3-oxoacyl-[acyl-carrier-protein] reductase (VIT_17s0000g01840) in Vitis vinifera

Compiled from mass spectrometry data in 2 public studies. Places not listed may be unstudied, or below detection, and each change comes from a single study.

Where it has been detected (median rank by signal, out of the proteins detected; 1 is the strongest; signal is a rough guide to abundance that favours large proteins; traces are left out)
• leaf (Vitis vinifera with Grapevine red blotch virus); rank 680 of 3000 (1 study)
• leaf; rank 710 of 2900 (1 study)
• leaf petiole (Vitis vinifera with Grapevine red blotch virus); rank 1100 of 4000 (1 study)
• young leaf; rank 890 of 2400 (1 study)
• young leaf (Vitis vinifera with Grapevine red blotch virus); rank 940 of 2400 (1 study)
• leaf petiole; rank 1300 of 3900 (1 study)

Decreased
• berry mesocarp of Niagara Rosada grapevine; veraison vs pre-veraison: quantified only in Pre-veraison (n=3)
• berry mesocarp of Niagara Rosada grapevine; post-veraison vs pre-veraison: quantified only in Pre-veraison (n=3)